Title: TAF1, Transcription initiation factor TFIID subunit 1 in Saccharomyces cerevisiae

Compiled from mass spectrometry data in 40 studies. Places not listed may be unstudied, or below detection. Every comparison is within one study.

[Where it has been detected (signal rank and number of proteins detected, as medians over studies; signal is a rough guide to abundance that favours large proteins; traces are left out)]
cultured cells | rank 2100 of 3700 (33 studies, middle half 1600 to 2300)

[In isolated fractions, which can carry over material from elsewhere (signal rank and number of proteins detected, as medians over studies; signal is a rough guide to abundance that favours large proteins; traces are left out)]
cultured cells, chromatin | rank 88 of 4300 (2 studies, 60 to 120)
cultured cells, nucleus | rank 390 of 3400 (1 study)
cultured cells, crude membranes | rank 980 of 3500 (1 study)

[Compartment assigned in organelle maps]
nucleus | yeast cells

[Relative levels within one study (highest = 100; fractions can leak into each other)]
fractions of cultured cells: carbonate-washed membranes 100, crude membranes 89, whole 69, ER membranes, Rtn1 immunoisolation 55

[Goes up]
Hsf1 depletion with Msn2/Msn4 deletion vs wild type, at 42 °C for 60 min, in Saccharomyces cerevisiae cells: 5.7× (n=3)

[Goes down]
Zeocin vs untreated, in wild-type cells, in chromatin fraction of alpha-factor G1-arrested Saccharomyces cerevisiae cells: 3× (n=3)
37 °C for 60 min vs 25 °C, wild type, in Saccharomyces cerevisiae cells: 1.9× (n=3)
37 °C for 60 min vs 25 °C, Hsf1-depleted Msn2/4-deleted cells, in Saccharomyces cerevisiae cells: 1.8× (n=3)
ethanol vs glucose as carbon source, wild type, in Saccharomyces cerevisiae cells: 2× (n=4)

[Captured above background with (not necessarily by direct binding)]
Taf2-Flag pull-down vs untagged strain, in anti-FLAG pull-downs from Saccharomyces cerevisiae cells: 1600× (n=3)
Taf2ΔC1261-Flag pull-down vs untagged strain, in anti-FLAG pull-downs from Saccharomyces cerevisiae cells: 430× (n=3)
Pex3-TurboID pull-down vs control without TurboID, both with 100 µM biotin for 3 h, in streptavidin pull-downs from Saccharomyces cerevisiae cells overexpressing Pex3 under the TEF1 promoter, grown in YPAD with biotin: quantified only in Pex3-TurboID (n=3)

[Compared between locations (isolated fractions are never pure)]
Elo3-isolated ER membranes vs whole cell lysate, in Saccharomyces cerevisiae cells expressing Elo3 bait grown in SCD complete medium: 1.7× higher (n=3)
Rtn1-isolated ER membranes vs whole cell lysate, in Saccharomyces cerevisiae cells expressing Rtn1 bait grown in SCD complete medium: 1.6× higher (n=3)

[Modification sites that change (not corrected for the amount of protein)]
T355 phosphorylation (P46677): nitrogen starvation vs exponential growth, wild type, in Saccharomyces cerevisiae wild-type cells grown in synthetic dextrose complete medium: 1.7× lower (n=6)